Microtubule-associated protein (MAP2), Gallus gallus [A0A3Q2U4G6]

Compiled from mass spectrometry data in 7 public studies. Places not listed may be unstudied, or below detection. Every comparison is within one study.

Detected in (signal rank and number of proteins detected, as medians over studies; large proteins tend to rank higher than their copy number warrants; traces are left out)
chondrogenic micromass culture; rank 840 of 5900 (1 study)
DT40 cells; rank 1100 of 5100 (2 studies, 780 to 1500)
midbrain; rank 3100 of 5800 (1 study)
bursa of Fabricius (Gallus gallus with Reticuloendotheliosis virus); rank 3700 of 5600 (1 study)

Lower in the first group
day 6 vs day 1 of chondrogenic culture, in chondrogenic micromass cultures from chicken embryonic limb bud chondroprogenitor cells: 2× (n=3)

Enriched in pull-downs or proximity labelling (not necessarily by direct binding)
anti-GFP pull-down of PCM1-GFP vs IgG control pull-down, in CEP152 knockout cells, in pull-downs of centriolar satellites from sucrose gradient fractions of chicken CEP152 knockout DT40 cells expressing PCM1-GFP: quantified only in anti-GFP PCM1 (n=3)

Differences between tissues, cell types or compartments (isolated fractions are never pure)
migrasomes (collagen) vs cell body, in Gallus gallus embryo cells: 5.2× lower (n=3)
migrasomes (trypsin) vs cell body, in Gallus gallus embryo cells: 5.5× lower (n=2)

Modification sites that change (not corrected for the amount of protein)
S388 phosphorylation (A0A3Q2U4G6): cold storage at 16 °C for 1 day vs fresh, in chicken embryos (blastoderm): 2.1× lower (n=3)
S388 phosphorylation (A0A3Q2U4G6): diapause (cold storage at 16 °C for about a week) vs fresh, in chicken embryos (blastoderm): 2.3× lower (n=3)
S530 phosphorylation (A0A3Q2U4G6): cold storage at 16 °C for 1 day vs fresh, in chicken embryos (blastoderm): 1.4× higher (n=3)
S530 phosphorylation (A0A3Q2U4G6): diapause (cold storage at 16 °C for about a week) vs fresh, in chicken embryos (blastoderm): 1.7× higher (n=3)
T314 phosphorylation (A0A3Q2U4G6): 4 h incubation at 37.8 °C vs diapause, in chicken embryos (blastoderm): 1.3× lower (n=3)